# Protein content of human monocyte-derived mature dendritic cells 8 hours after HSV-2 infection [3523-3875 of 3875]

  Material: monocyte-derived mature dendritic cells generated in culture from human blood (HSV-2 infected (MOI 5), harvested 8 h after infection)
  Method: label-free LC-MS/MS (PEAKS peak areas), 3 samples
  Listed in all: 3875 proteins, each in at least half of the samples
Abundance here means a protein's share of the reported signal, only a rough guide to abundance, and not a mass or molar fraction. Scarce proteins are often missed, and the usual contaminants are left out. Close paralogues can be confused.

| Gene | Name | Organism | Amount (ppm) |
| --- | --- | --- | --- |
| KIF3B | Kinesin-like protein KIF3B | Homo sapiens | 5.3 |
| CNOT4 | CCR4-NOT transcription complex subunit 4 | Homo sapiens | 5.2 |
| STARD7 | StAR-related lipid transfer protein 7, mitochondrial | Homo sapiens | 5.2 |
| CSNK1A1 | Casein kinase I isoform alpha | Homo sapiens | 5.2 |
| MX2 | Interferon-induced GTP-binding protein Mx2 | Homo sapiens | 5.2 |
| LNPK | Endoplasmic reticulum junction formation protein lunapark | Homo sapiens | 5.2 |
| TLR8 | Toll-like receptor 8 | Homo sapiens | 5.2 |
| EIF4G3 | Eukaryotic translation initiation factor 4 gamma 3 | Homo sapiens | 5.2 |
| NUP35 | Nucleoporin NUP35 | Homo sapiens | 5.1 |
| FBXW11 | F-box/WD repeat-containing protein 11 | Homo sapiens | 5.1 |
| DICER1 | Endoribonuclease Dicer | Homo sapiens | 5.1 |
| ITGAV | Integrin alpha-V | Homo sapiens | 5.1 |
| OXSM | 3-oxoacyl-[acyl-carrier-protein] synthase, mitochondrial | Homo sapiens | 5.1 |
| GFM2 | Ribosome-releasing factor 2, mitochondrial | Homo sapiens | 5.1 |
| RIMOC1 | RAB7A-interacting MON1-CCZ1 complex subunit 1 | Homo sapiens | 5 |
| SMG8 | Nonsense-mediated mRNA decay factor SMG8 | Homo sapiens | 5 |
| CASP9 | Caspase-9 | Homo sapiens | 5 |
| PRMT9 | Protein arginine N-methyltransferase 9 | Homo sapiens | 5 |
| LARP4 | La-related protein 4 | Homo sapiens | 4.9 |
| TOX4 | TOX high mobility group box family member 4 | Homo sapiens | 4.9 |
| EXOSC9 | Exosome complex component RRP45 | Homo sapiens | 4.9 |
| SMAD2 | Mothers against decapentaplegic homolog 2 | Homo sapiens | 4.9 |
| SCO2 | Protein SCO2 homolog, mitochondrial | Homo sapiens | 4.9 |
| NIPBL | Nipped-B-like protein | Homo sapiens | 4.9 |
| EIF2B4 | Translation initiation factor eIF-2B subunit delta | Homo sapiens | 4.9 |
| GPKOW | G-patch domain and KOW motifs-containing protein | Homo sapiens | 4.9 |
| SMPD4 | Sphingomyelin phosphodiesterase 4 | Homo sapiens | 4.9 |
| RBM5 | RNA-binding protein 5 | Homo sapiens | 4.9 |
| DHRS1 | Dehydrogenase/reductase SDR family member 1 | Homo sapiens | 4.9 |
| BZW2 | Basic leucine zipper and W2 domain-containing protein 2 | Homo sapiens | 4.8 |
| EXOSC4 | Exosome complex component RRP41 | Homo sapiens | 4.8 |
| RBM42 | RNA-binding protein 42 | Homo sapiens | 4.8 |
| STK3 | Serine/threonine-protein kinase 3 | Homo sapiens | 4.8 |
| UBR1 | E3 ubiquitin-protein ligase UBR1 | Homo sapiens | 4.8 |
| AP4E1 | AP-4 complex subunit epsilon-1 | Homo sapiens | 4.8 |
| EPB41L1 | Band 4.1-like protein 1 | Homo sapiens | 4.8 |
| MTFR1L | Mitochondrial fission regulator 1-like | Homo sapiens | 4.8 |
| KAT7 | Histone acetyltransferase KAT7 | Homo sapiens | 4.7 |
| C6orf106 | Inflammation and lipid regulator with UBA-like and NBR1-like domains | Homo sapiens | 4.7 |
| NEDD1 | Protein NEDD1 | Homo sapiens | 4.7 |
| RSRC2 | Arginine/serine-rich coiled-coil protein 2 | Homo sapiens | 4.7 |
| RBM6 | RNA-binding protein 6 | Homo sapiens | 4.7 |
| SNX17 | Sorting nexin-17 | Homo sapiens | 4.7 |
| TNRC11 | Mediator of RNA polymerase II transcription subunit 12 | Homo sapiens | 4.6 |
| ZGPAT | Zinc finger CCCH-type with G patch domain-containing protein | Homo sapiens | 4.6 |
| FPGT | Fucose-1-phosphate guanylyltransferase | Homo sapiens | 4.6 |
| AQR | RNA helicase aquarius | Homo sapiens | 4.6 |
| TPM1 | Tropomyosin alpha-1 chain | Homo sapiens | 4.6 |
| SCAF1 | Splicing factor, arginine/serine-rich 19 | Homo sapiens | 4.6 |
| TIMM10B | Mitochondrial import inner membrane translocase subunit Tim10 B | Homo sapiens | 4.6 |
| AP5M1 | AP-5 complex subunit mu-1 | Homo sapiens | 4.5 |
| ACSF3 | Malonate--CoA ligase ACSF3, mitochondrial | Homo sapiens | 4.5 |
| NELFCD | Negative elongation factor C/D | Homo sapiens | 4.5 |
| ZNF185 | Zinc finger protein 185 | Homo sapiens | 4.5 |
| RPTOR | Regulatory-associated protein of mTOR | Homo sapiens | 4.5 |
| MON2 | Protein MON2 homolog | Homo sapiens | 4.5 |
| BNIP2 | BCL2/adenovirus E1B 19 kDa protein-interacting protein 2 | Homo sapiens | 4.5 |
| AP5Z1 | AP-5 complex subunit zeta-1 | Homo sapiens | 4.5 |
| TBCC | Tubulin-specific chaperone C | Homo sapiens | 4.5 |
| DOCK7 | Dedicator of cytokinesis protein 7 | Homo sapiens | 4.5 |
| COMMD7 | COMM domain-containing protein 7 | Homo sapiens | 4.4 |
| CAMSAP1 | Calmodulin-regulated spectrin-associated protein 1 | Homo sapiens | 4.4 |
| DYNC1I1 | Cytoplasmic dynein 1 intermediate chain 1 | Homo sapiens | 4.4 |
| NUP43 | Nucleoporin Nup43 | Homo sapiens | 4.4 |
| FADD | FAS-associated death domain protein | Homo sapiens | 4.4 |
| ARMC10 | Armadillo repeat-containing protein 10 | Homo sapiens | 4.3 |
| DDX58 | Probable ATP-dependent RNA helicase DDX58 | Homo sapiens | 4.3 |
| RGS1 | Regulator of G-protein signaling 1 | Homo sapiens | 4.3 |
| GGT5 | Glutathione hydrolase 5 proenzyme | Homo sapiens | 4.3 |
| UBAP1 | Ubiquitin-associated protein 1 | Homo sapiens | 4.2 |
| IGSF3 | Immunoglobulin superfamily member 3 | Homo sapiens | 4.2 |
| SELENOO | Selenoprotein O | Homo sapiens | 4.2 |
| AFMID | Kynurenine formamidase | Homo sapiens | 4.2 |
| SH3BP5L | SH3 domain-binding protein 5-like | Homo sapiens | 4.2 |
| AMPD3 | AMP deaminase 3 | Homo sapiens | 4.2 |
| EIF2AK4 | eIF-2-alpha kinase GCN2 | Homo sapiens | 4.1 |
| SYNE3 | Nesprin-3 | Homo sapiens | 4.1 |
| CDK9 | Cyclin-dependent kinase 9 | Homo sapiens | 4.1 |
| IK | Protein Red | Homo sapiens | 4 |
| SIL1 | Nucleotide exchange factor SIL1 | Homo sapiens | 4 |
| ADNP | Activity-dependent neuroprotector homeobox protein | Homo sapiens | 4 |
| RNF14 | E3 ubiquitin-protein ligase RNF14 | Homo sapiens | 4 |
| NACA4P | Putative nascent polypeptide-associated complex subunit alpha-like protein | Homo sapiens | 4 |
| POLR2I | DNA-directed RNA polymerase II subunit RPB9 | Homo sapiens | 3.9 |
| PAXBP1 | PAX3- and PAX7-binding protein 1 | Homo sapiens | 3.9 |
| TSSC4 | Protein TSSC4 | Homo sapiens | 3.9 |
| DIP2B | Disco-interacting protein 2 homolog B | Homo sapiens | 3.9 |
| WDR18 | WD repeat-containing protein 18 | Homo sapiens | 3.9 |
| UPF2 | Regulator of nonsense transcripts 2 | Homo sapiens | 3.8 |
| MICALL2 | MICAL-like protein 2 | Homo sapiens | 3.8 |
| CFLAR | CASP8 and FADD-like apoptosis regulator | Homo sapiens | 3.8 |
| NR3C1 | Glucocorticoid receptor | Homo sapiens | 3.8 |
| ARFGAP3 | ADP-ribosylation factor GTPase-activating protein 3 | Homo sapiens | 3.8 |
| GGA3 | ADP-ribosylation factor-binding protein GGA3 | Homo sapiens | 3.8 |
| BLOC1S3 | Biogenesis of lysosome-related organelles complex 1 subunit 3 | Homo sapiens | 3.8 |
| AMDHD2 | N-acetylglucosamine-6-phosphate deacetylase | Homo sapiens | 3.8 |
| PTGIR | Prostacyclin receptor | Homo sapiens | 3.8 |
| LCP2 | Lymphocyte cytosolic protein 2 | Homo sapiens | 3.8 |
| PRKAR2B | cAMP-dependent protein kinase type II-beta regulatory subunit | Homo sapiens | 3.8 |
| MAP4K2 | Mitogen-activated protein kinase kinase kinase kinase 2 | Homo sapiens | 3.8 |
| RBBP6 | E3 ubiquitin-protein ligase RBBP6 | Homo sapiens | 3.7 |
| IPO4 | Importin-4 | Homo sapiens | 3.7 |
| SCARB1 | SCARB1 protein | Homo sapiens | 3.7 |
| WDR4 | tRNA (guanine-N(7)-)-methyltransferase non-catalytic subunit WDR4 | Homo sapiens | 3.7 |
| RASA2 | Ras GTPase-activating protein 2 | Homo sapiens | 3.7 |
| TNIK | TRAF2 and NCK-interacting protein kinase | Homo sapiens | 3.7 |
| MTM1 | Myotubularin | Homo sapiens | 3.7 |
| AKAP9 | A-kinase anchor protein 9 | Homo sapiens | 3.6 |
| CLYBL | Citramalyl-CoA lyase, mitochondrial | Homo sapiens | 3.6 |
| ENO2 | Gamma-enolase | Homo sapiens | 3.6 |
| ARL6IP4 | ADP-ribosylation factor-like protein 6-interacting protein 4 | Homo sapiens | 3.6 |
| NUP188 | Nucleoporin NUP188 | Homo sapiens | 3.6 |
| RBM33 | RNA-binding protein 33 | Homo sapiens | 3.6 |
| INTS4 | Integrator complex subunit 4 | Homo sapiens | 3.6 |
| SYNJ1 | Synaptojanin-1 | Homo sapiens | 3.5 |
| PLGRKT | Plasminogen receptor (KT) | Homo sapiens | 3.5 |
| TERF2 | Telomeric repeat-binding factor 2 | Homo sapiens | 3.5 |
| SLC12A6 | Solute carrier family 12 member 6 | Homo sapiens | 3.5 |
| NFS1 | Cysteine desulfurase | Homo sapiens | 3.5 |
| FAM117A | Protein FAM117A | Homo sapiens | 3.4 |
| AP5B1 | AP-5 complex subunit beta-1 | Homo sapiens | 3.4 |
| EEFSEC | Selenocysteine-specific elongation factor | Homo sapiens | 3.4 |
| CUX1 | Homeobox protein cut-like 1 | Homo sapiens | 3.4 |
| CBLB | E3 ubiquitin-protein ligase CBL-B | Homo sapiens | 3.4 |
| CACUL1 | CDK2-associated and cullin domain-containing protein 1 | Homo sapiens | 3.4 |
| SPAST | Spastin | Homo sapiens | 3.4 |
| CTCF | Transcriptional repressor CTCF | Homo sapiens | 3.3 |
| POP1 | Ribonucleases P/MRP protein subunit POP1 | Homo sapiens | 3.3 |
| TCEB3 | Elongin-A | Homo sapiens | 3.3 |
| KDM2B | Lysine-specific demethylase 2B | Homo sapiens | 3.3 |
| DBN1 | Drebrin | Homo sapiens | 3.3 |
| NEDD8 | Ubiquitin-like protein NEDD8 | Homo sapiens | 3.3 |
| ARMCX3 | Armadillo repeat-containing X-linked protein 3 | Homo sapiens | 3.3 |
| FUCA2 | Plasma alpha-L-fucosidase | Homo sapiens | 3.3 |
| PAF1 | RNA polymerase II-associated factor 1 homolog | Homo sapiens | 3.3 |
| RALBP1 | RalA-binding protein 1 | Homo sapiens | 3.2 |
| AAAS | Aladin | Homo sapiens | 3.2 |
| ITPKB | Inositol-trisphosphate 3-kinase B | Homo sapiens | 3.2 |
| GATAD2A | Transcriptional repressor p66-alpha | Homo sapiens | 3.2 |
| HSD3B7 | 3 beta-hydroxysteroid dehydrogenase type 7 | Homo sapiens | 3.2 |
| FLAD1 | FAD synthase | Homo sapiens | 3.2 |
| KIF1C | Kinesin-like protein KIF1C | Homo sapiens | 3.2 |
| SMARCD1 | SWI/SNF-related matrix-associated actin-dependent regulator of chromatin subfamily D member 1 | Homo sapiens | 3.2 |
| MRPL19 | Large ribosomal subunit protein bL19m | Homo sapiens | 3.2 |
| HAT1 | Histone acetyltransferase type B catalytic subunit | Homo sapiens | 3.2 |
| ARHGAP9 | Rho GTPase-activating protein 9 | Homo sapiens | 3.2 |
| CLUH | Clustered mitochondria protein homolog | Homo sapiens | 3.2 |
| RAB44 | Ras-related protein Rab-44 | Homo sapiens | 3.2 |
| MLKL | Mixed lineage kinase domain-like protein | Homo sapiens | 3.1 |
| TECPR1 | Tectonin beta-propeller repeat-containing protein 1 | Homo sapiens | 3.1 |
| STK11IP | Serine/threonine-protein kinase 11-interacting protein | Homo sapiens | 3.1 |
| DDX24 | ATP-dependent RNA helicase DDX24 | Homo sapiens | 3.1 |
| FOCAD | Focadhesin | Homo sapiens | 3.1 |
| INIP | SOSS complex subunit C | Homo sapiens | 3.1 |
| SOWAHC | Ankyrin repeat domain-containing protein SOWAHC | Homo sapiens | 3.1 |
| MRPL47 | Large ribosomal subunit protein uL29m | Homo sapiens | 3.1 |
| TFIP11 | Tuftelin-interacting protein 11 | Homo sapiens | 3.1 |
| ABCB8 | Mitochondrial potassium channel ATP-binding subunit | Homo sapiens | 3.1 |
| DNAJC1 | DnaJ homolog subfamily C member 1 | Homo sapiens | 3 |
| SCFD2 | Sec1 family domain-containing protein 2 | Homo sapiens | 3 |
| NUDT9 | ADP-ribose pyrophosphatase, mitochondrial | Homo sapiens | 3 |
| LRCH1 | Leucine-rich repeat and calponin homology domain-containing protein 1 | Homo sapiens | 3 |
| PDK3 | [Pyruvate dehydrogenase (acetyl-transferring)] kinase isozyme 3, mitochondrial | Homo sapiens | 3 |
| HDAC3 | Histone deacetylase 3 | Homo sapiens | 3 |
| SOCS2 | Suppressor of cytokine signaling 2 | Homo sapiens | 3 |
| CDK12 | Cyclin-dependent kinase 12 | Homo sapiens | 3 |
| CC2D1B | Coiled-coil and C2 domain-containing protein 1B | Homo sapiens | 3 |
| POGZ | Pogo transposable element with ZNF domain | Homo sapiens | 3 |
| ELAC2 | ElaC homolog 2 (E. coli) isoform CRA_a | Homo sapiens | 2.9 |
| MKL1 | MKL/myocardin-like protein 1 | Homo sapiens | 2.9 |
| RTF2 | Replication termination factor 2 | Homo sapiens | 2.9 |
| WAC | WW domain-containing adapter protein with coiled-coil | Homo sapiens | 2.9 |
| PI4K2B | Phosphatidylinositol 4-kinase type 2-beta | Homo sapiens | 2.9 |
| CCNDBP1 | Cyclin-D1-binding protein 1 | Homo sapiens | 2.9 |
| TSC2 | Tuberin | Homo sapiens | 2.9 |
| IREB2 | Iron-responsive element-binding protein 2 | Homo sapiens | 2.9 |
| FNBP4 | Formin-binding protein 4 | Homo sapiens | 2.9 |
| OAS1 | 2'-5'-oligoadenylate synthase 1 | Homo sapiens | 2.9 |
| ZNF865 | Zinc finger protein 865 | Homo sapiens | 2.8 |
| MATK | Tyrosine-protein kinase | Homo sapiens | 2.8 |
| CETN2 | Centrin-2 | Homo sapiens | 2.8 |
| RBBP5 | Retinoblastoma-binding protein 5 | Homo sapiens | 2.8 |
| WHAMM | WASP homolog-associated protein with actin, membranes and microtubules | Homo sapiens | 2.8 |
| SLC9A7 | Sodium/hydrogen exchanger | Homo sapiens | 2.8 |
| ATG2A | Autophagy-related protein 2 homolog A | Homo sapiens | 2.8 |
| MX1 | Interferon-induced GTP-binding protein Mx1 | Homo sapiens | 2.8 |
| UAP1 | UDP-N-acetylhexosamine pyrophosphorylase | Homo sapiens | 2.8 |
| TEPSIN | AP-4 complex accessory subunit Tepsin | Homo sapiens | 2.8 |
| FAM177A1 | Protein FAM177A1 | Homo sapiens | 2.8 |
| LAIR1 | Leukocyte-associated immunoglobulin-like receptor 1 | Homo sapiens | 2.8 |
| DRG2 | Developmentally-regulated GTP-binding protein 2 | Homo sapiens | 2.8 |
| TRAM1 | Translocating chain-associated membrane protein 1 | Homo sapiens | 2.8 |
| LAT2 | Linker for activation of T-cells family member 2 | Homo sapiens | 2.8 |
| PPWD1 | Peptidylprolyl isomerase domain and WD repeat-containing protein 1 | Homo sapiens | 2.8 |
| TRIM33 | E3 ubiquitin-protein ligase TRIM33 | Homo sapiens | 2.8 |
| DIDO1 | Death-inducer obliterator 1 | Homo sapiens | 2.8 |
| LGALS9B | Galectin-9B | Homo sapiens | 2.7 |
| PSME4 | Proteasome activator complex subunit 4 | Homo sapiens | 2.7 |
| FAM219B | Protein FAM219B | Homo sapiens | 2.7 |
| KIF13A | Kinesin-like protein KIF13A | Homo sapiens | 2.7 |
| UBE2E1 | Ubiquitin-conjugating enzyme E2 E1 | Homo sapiens | 2.7 |
| DCAF1 | DDB1- and CUL4-associated factor 1 | Homo sapiens | 2.7 |
| CTNNA2 | Catenin alpha-2 | Homo sapiens | 2.7 |
| KIAA0100 | KIAA0100 isoform CRA_a | Homo sapiens | 2.7 |
| TPRN | Taperin | Homo sapiens | 2.7 |
| C19orf25 | UPF0449 protein C19orf25 | Homo sapiens | 2.7 |
| ARHGEF17 | Rho guanine nucleotide exchange factor 17 | Homo sapiens | 2.7 |
| RNASEL | 2-5A-dependent ribonuclease | Homo sapiens | 2.7 |
| TRIM38 | E3 ubiquitin-protein ligase TRIM38 | Homo sapiens | 2.7 |
| ERI3 | ERI1 exoribonuclease 3 | Homo sapiens | 2.6 |
| CC2D1A | Coiled-coil and C2 domain-containing protein 1A | Homo sapiens | 2.6 |
| TMEM245 | Transmembrane protein 245 | Homo sapiens | 2.6 |
| MT-ND4 | NADH-ubiquinone oxidoreductase chain 4 | Homo sapiens | 2.6 |
| MAPKBP1 | Mitogen-activated protein kinase-binding protein 1 | Homo sapiens | 2.6 |
| ARHGAP12 | ARHGAP12 protein | Homo sapiens | 2.6 |
| PMM1 | Phosphomannomutase 1 | Homo sapiens | 2.6 |
| JAK3 | Tyrosine-protein kinase JAK3 | Homo sapiens | 2.6 |
| PCIF1 | mRNA (2'-O-methyladenosine-N(6)-)-methyltransferase | Homo sapiens | 2.6 |
| PPM1L | Protein phosphatase 1L | Homo sapiens | 2.6 |
| TMEM87B | Transmembrane protein 87B | Homo sapiens | 2.5 |
| NOSIP | Nitric oxide synthase-interacting protein | Homo sapiens | 2.5 |
| CRTC2 | CREB-regulated transcription coactivator 2 | Homo sapiens | 2.5 |
| SLC30A5 | Proton-coupled zinc antiporter SLC30A5 | Homo sapiens | 2.5 |
| STRADA | STE20-related kinase adapter protein alpha | Homo sapiens | 2.5 |
| RAPGEF6 | Rap guanine nucleotide exchange factor 6 | Homo sapiens | 2.5 |
| KCNQ1 | Potassium voltage-gated channel subfamily KQT member 1 | Homo sapiens | 2.5 |
| PPAT | Amidophosphoribosyltransferase | Homo sapiens | 2.5 |
| RETREG2 | Reticulophagy regulator 2 | Homo sapiens | 2.5 |
| XAB2 | Pre-mRNA-splicing factor SYF1 | Homo sapiens | 2.5 |
| TBC1D2B | TBC1 domain family member 2B | Homo sapiens | 2.5 |
| SPATS2 | Spermatogenesis-associated serine-rich protein 2 | Homo sapiens | 2.5 |
| AGTPBP1 | Cytosolic carboxypeptidase 1 | Homo sapiens | 2.5 |
| HDDC2 | 5'-deoxynucleotidase HDDC2 | Homo sapiens | 2.4 |
| ENDOD1 | Endonuclease domain-containing 1 protein | Homo sapiens | 2.4 |
| TSPAN33 | Tetraspanin-33 | Homo sapiens | 2.4 |
| FYB1 | FYN-binding protein 1 | Homo sapiens | 2.4 |
| DNTTIP1 | Deoxynucleotidyltransferase terminal-interacting protein 1 | Homo sapiens | 2.4 |
| TRIO | Triple functional domain protein | Homo sapiens | 2.4 |
| UVRAG | UV radiation resistance-associated gene protein | Homo sapiens | 2.4 |
| FARP2 | FERM, ARHGEF and pleckstrin domain-containing protein 2 | Homo sapiens | 2.4 |
| ANXA3 | Annexin A3 | Homo sapiens | 2.4 |
| CWC22 | Pre-mRNA-splicing factor CWC22 homolog | Homo sapiens | 2.4 |
| CD226 | CD226 antigen | Homo sapiens | 2.3 |
| ISY1 | Pre-mRNA-splicing factor ISY1 homolog | Homo sapiens | 2.3 |
| PTCD3 | Small ribosomal subunit protein mS39 | Homo sapiens | 2.3 |
| KRI1 | Protein KRI1 homolog | Homo sapiens | 2.3 |
| WDR45B | WD repeat domain phosphoinositide-interacting protein 3 | Homo sapiens | 2.3 |
| GRN | Progranulin | Homo sapiens | 2.3 |
| PDE4A | 3',5'-cyclic-AMP phosphodiesterase 4A | Homo sapiens | 2.3 |
| IPO8 | Importin-8 | Homo sapiens | 2.3 |
| RDH13 | Retinol dehydrogenase 13 | Homo sapiens | 2.3 |
| TPCN1 | Two pore calcium channel protein 1 | Homo sapiens | 2.3 |
| TBC1D17 | TBC1 domain family member 17 | Homo sapiens | 2.2 |
| A0A1B0GVI7 | Aryl hydrocarbon receptor | Homo sapiens | 2.2 |
| WDR47 | WD repeat-containing protein 47 | Homo sapiens | 2.2 |
| MTPAP | Poly(A) RNA polymerase, mitochondrial | Homo sapiens | 2.2 |
| PFKFB3 | 6-phosphofructo-2-kinase/fructose-2 6-bisphosphatase 3 | Homo sapiens | 2.2 |
| HEATR6 | HEAT repeat-containing protein 6 | Homo sapiens | 2.2 |
| TNFRSF1B | Tumor necrosis factor receptor superfamily member 1B | Homo sapiens | 2.2 |
| PELO | Protein pelota homolog | Homo sapiens | 2.2 |
| RMDN3 | Regulator of microtubule dynamics protein 3 | Homo sapiens | 2.2 |
| CASP10 | Caspase-10 | Homo sapiens | 2.1 |
| KIF21A | Kinesin-like protein KIF21A | Homo sapiens | 2.1 |
| REEP3 | Receptor expression-enhancing protein 3 | Homo sapiens | 2.1 |
| ARHGEF18 | Rho guanine nucleotide exchange factor 18 | Homo sapiens | 2.1 |
| TJAP1 | Tight junction-associated protein 1 | Homo sapiens | 2.1 |
| AHNAK2 | Protein AHNAK2 | Homo sapiens | 2 |
| AGPAT4 | 1-acyl-sn-glycerol-3-phosphate acyltransferase delta | Homo sapiens | 2 |
| PHF6 | PHD finger protein 6 | Homo sapiens | 1.9 |
| TECPR2 | Tectonin beta-propeller repeat-containing protein 2 | Homo sapiens | 1.9 |
| CSTF2T | Cleavage stimulation factor subunit 2 tau variant | Homo sapiens | 1.9 |
| CPNE8 | Copine-8 | Homo sapiens | 1.9 |
| TRM2 | Tripartite terminase subunit 2 | Human herpesvirus 1 | 1.8 |
| MTA3 | Metastasis-associated protein MTA3 | Homo sapiens | 1.8 |
| HPS6 | BLOC-2 complex member HPS6 | Homo sapiens | 1.8 |
| INTS6 | Integrator complex subunit 6 | Homo sapiens | 1.8 |
| EXOSC3 | Exosome complex component RRP40 | Homo sapiens | 1.8 |
| B4GALT1 | Beta-1,4-galactosyltransferase 1 | Homo sapiens | 1.8 |
| SAMD9 | Sterile alpha motif domain-containing protein 9 | Homo sapiens | 1.8 |
| EP400 | E1A-binding protein p400 | Homo sapiens | 1.7 |
| ASNS | Asparagine synthetase [glutamine-hydrolyzing] | Homo sapiens | 1.7 |
| ABI2 | Abl interactor 2 | Homo sapiens | 1.7 |
| KDM2A | Lysine-specific demethylase 2A | Homo sapiens | 1.7 |
| PHF3 | PHD finger protein 3 | Homo sapiens | 1.7 |
| JAML | Junctional adhesion molecule-like | Homo sapiens | 1.7 |
| JAK1 | Tyrosine-protein kinase JAK1 | Homo sapiens | 1.7 |
| STIM2 | Stromal interaction molecule 2 | Homo sapiens | 1.7 |
| INTS7 | Integrator complex subunit 7 | Homo sapiens | 1.7 |
| C12orf43 | Chromosome 12 open reading frame 43 isoform CRA_b | Homo sapiens | 1.6 |
| FBLL1 | RNA 2'-O-methyltransferase FBLL1 | Homo sapiens | 1.6 |
| BOD1L1 | Biorientation of chromosomes in cell division protein 1-like 1 | Homo sapiens | 1.6 |
| WDR45 | WD repeat domain phosphoinositide-interacting protein 4 | Homo sapiens | 1.5 |
| ACAP1 | Arf-GAP with coiled-coil, ANK repeat and PH domain-containing protein 1 | Homo sapiens | 1.5 |
| KHNYN | Protein KHNYN | Homo sapiens | 1.5 |
| ARNT | Aryl hydrocarbon receptor nuclear translocator | Homo sapiens | 1.4 |
| GAS6 | Growth arrest-specific protein 6 | Homo sapiens | 1.4 |
| XRN1 | 5'-3' exoribonuclease 1 | Homo sapiens | 1.4 |
| HYCC1 | Hyccin | Homo sapiens | 1.4 |
| MED1 | Mediator of RNA polymerase II transcription subunit 1 | Homo sapiens | 1.4 |
| PRPF39 | Pre-mRNA-processing factor 39 | Homo sapiens | 1.4 |
| GPALPP1 | GPALPP motifs-containing protein 1 | Homo sapiens | 1.3 |
| LYPLAL1 | Lysophospholipase-like protein 1 | Homo sapiens | 1.3 |
| SLMAP | Sarcolemmal membrane-associated protein | Homo sapiens | 1.3 |
| CHD8 | Chromodomain-helicase-DNA-binding protein 8 | Homo sapiens | 1.3 |
| ELP1 | Elongator complex protein 1 | Homo sapiens | 1.3 |
| GSDME | Gasdermin-E | Homo sapiens | 1.3 |
| KIAA1429 | Protein virilizer homolog | Homo sapiens | 1.3 |
| SIK2 | Serine/threonine-protein kinase SIK2 | Homo sapiens | 1.2 |
| OCRL | Inositol polyphosphate 5-phosphatase OCRL | Homo sapiens | 1.2 |
| PHF21A | PHD finger protein 21A | Homo sapiens | 1.2 |
| PPIL4 | Peptidyl-prolyl cis-trans isomerase-like 4 | Homo sapiens | 1.2 |
| RFXAP | Regulatory factor X-associated protein | Homo sapiens | 1.2 |
| ATP13A3 | Polyamine-transporting ATPase 13A3 | Homo sapiens | 1.2 |
| NAGLU | Alpha-N-acetylglucosaminidase | Homo sapiens | 1.2 |
| EPN2 | Epsin-2 | Homo sapiens | 1.2 |
| MED24 | Mediator of RNA polymerase II transcription subunit 24 | Homo sapiens | 1.1 |
| LUC7L | Putative RNA-binding protein Luc7-like 1 | Homo sapiens | 1.1 |
| MPRIP | Myosin phosphatase Rho-interacting protein | Homo sapiens | 1.1 |
| ELF1 | ETS-related transcription factor Elf-1 | Homo sapiens | 1.1 |
| MED13 | Mediator of RNA polymerase II transcription subunit 13 | Homo sapiens | 1.1 |
| OSBPL2 | Oxysterol-binding protein-related protein 2 | Homo sapiens | 1 |
| CEP350 | Centrosome-associated protein 350 | Homo sapiens | 1 |
| ATG16L1 | Autophagy-related protein 16-1 | Homo sapiens | 1 |
| NAA16 | N-alpha-acetyltransferase 16, NatA auxiliary subunit | Homo sapiens | 0.99 |
| SECISBP2L | Selenocysteine insertion sequence-binding protein 2-like | Homo sapiens | 0.99 |
| MAP3K1 | Mitogen-activated protein kinase kinase kinase 1 | Homo sapiens | 0.99 |
| ZC3H7A | Zinc finger CCCH domain-containing protein 7A | Homo sapiens | 0.98 |
| PIK3CB | Phosphatidylinositol 4,5-bisphosphate 3-kinase catalytic subunit beta isoform | Homo sapiens | 0.98 |
| KIAA0430 | Meiosis arrest female protein 1 | Homo sapiens | 0.95 |
| CDK17 | Cyclin-dependent kinase 17 | Homo sapiens | 0.94 |
| PRKACB | cAMP-dependent protein kinase catalytic subunit beta | Homo sapiens | 0.9 |
| HERC1 | Probable E3 ubiquitin-protein ligase HERC1 | Homo sapiens | 0.87 |
| OSBPL1A | Oxysterol-binding protein-related protein 1 | Homo sapiens | 0.87 |
| MED23 | Mediator of RNA polymerase II transcription subunit 23 | Homo sapiens | 0.86 |
| CCDC28B | Coiled-coil domain-containing protein 28B | Homo sapiens | 0.82 |
| GOLGA4 | Golgin subfamily A member 4 | Homo sapiens | 0.8 |
| PUS1 | tRNA pseudouridine synthase | Homo sapiens | 0.8 |
| RWDD4 | RWD domain-containing protein 4 | Homo sapiens | 0.74 |
| KBTBD11 | Kelch repeat and BTB domain-containing protein 11 | Homo sapiens | 0.7 |
| MYBBP1A | Myb-binding protein 1A | Homo sapiens | 0.68 |
| SIDT2 | SID1 transmembrane family member 2 | Homo sapiens | 0.67 |
| RHBDD1 | Rhomboid-related protein 4 | Homo sapiens | 0.65 |
| SMCR8 | Guanine nucleotide exchange protein SMCR8 | Homo sapiens | 0.65 |
| SP100 | Nuclear autoantigen Sp-100 | Homo sapiens | 0.64 |
| TRAPPC6A | Trafficking protein particle complex subunit 6A | Homo sapiens | 0.63 |
| HIVEP1 | Zinc finger protein 40 | Homo sapiens | 0.62 |
| ATG2B | Autophagy-related protein 2 homolog B | Homo sapiens | 0.56 |
| SSFA2 | Sperm-specific antigen 2 | Homo sapiens | 0.55 |
| STRIP2 | Striatin-interacting protein 2 | Homo sapiens | 0.55 |
| TGFBRAP1 | Transforming growth factor-beta receptor-associated protein 1 | Homo sapiens | 0.53 |
| SRGAP1 | SLIT-ROBO Rho GTPase-activating protein 1 | Homo sapiens | 0.52 |
| EXOSC5 | Exosome complex component RRP46 | Homo sapiens | 0.49 |
| DDX18 | ATP-dependent RNA helicase DDX18 | Homo sapiens | 0.43 |